## Gallus gallus RAI14 – ANK_REP_REGION domain-containing protein

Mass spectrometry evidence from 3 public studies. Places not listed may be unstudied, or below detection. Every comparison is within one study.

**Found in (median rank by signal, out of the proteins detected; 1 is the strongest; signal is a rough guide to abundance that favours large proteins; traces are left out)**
embryonic fibroblasts — #780 of 2300 (1 study)
chondrogenic micromass culture — #1500 of 5900 (1 study)

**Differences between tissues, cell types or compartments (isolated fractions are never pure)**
Gallus gallus embryo cells | migrasomes (collagen) vs cell body | 1.4× higher (n=3)